Gallus gallus S-phase kinase-associated protein 1 (SKP1)

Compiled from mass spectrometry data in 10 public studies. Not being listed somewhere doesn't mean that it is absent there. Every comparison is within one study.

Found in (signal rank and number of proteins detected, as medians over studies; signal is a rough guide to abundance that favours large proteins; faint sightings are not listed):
• brain; no. 640 of 6300 (1 study)
• midbrain; no. 790 of 5800 (1 study)
• breast muscle; no. 370 of 1300 (1 study)
• liver; no. 770 of 5300 (1 study)
• upper beak epithelium; no. 620 of 1500 (1 study)
• DF-1 cells (Gallus gallus with Infectious bursal disease virus); no. 900 of 2900 (1 study)
• embryonic fibroblasts; no. 890 of 2300 (1 study)
• egg tooth; no. 710 of 1400 (1 study)
• DF-1 cells; no. 1100 of 2800 (1 study)
• DT40 cells; no. 1800 of 5100 (2 studies)
• bursa of Fabricius (Gallus gallus with Reticuloendotheliosis virus); no. 2700 of 5600 (1 study)

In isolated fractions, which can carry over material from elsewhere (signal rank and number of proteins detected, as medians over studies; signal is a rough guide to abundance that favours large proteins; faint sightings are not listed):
• DT40 cells, chromatin; no. 640 of 5700 (1 study)

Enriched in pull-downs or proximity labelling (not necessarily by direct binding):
• pull-downs of centriolar satellites from sucrose gradient fractions of chicken DT40 cells expressing PCM1-GFP; anti-GFP pull-down of PCM1-GFP vs IgG control pull-down: 6.7-fold (n=5)